# Bacillus subtilis purQ – Phosphoribosylformylglycinamidine synthase subunit PurQ

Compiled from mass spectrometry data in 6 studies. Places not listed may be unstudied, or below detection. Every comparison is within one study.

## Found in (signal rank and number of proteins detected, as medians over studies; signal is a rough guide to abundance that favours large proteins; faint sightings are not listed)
• pellicle biofilm — no. 300 of 2500 (1 study)
• cultured cells — no. 770 of 1600 (4 studies, 200 to 1300)

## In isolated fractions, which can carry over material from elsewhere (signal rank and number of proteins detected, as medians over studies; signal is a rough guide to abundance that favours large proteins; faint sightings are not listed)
• cultured cells, cytosol — no. 180 of 1100 (1 study)

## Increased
• transition phase vs late exponential phase, wild type — Bacillus subtilis 168 cells grown in LB — 1.6-fold (n=4)

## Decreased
• ymcA deletion vs wild type, 60 min after shift to 54 °C — Bacillus subtilis cultures grown in LB medium at 37 °C — 3.4-fold (n=3)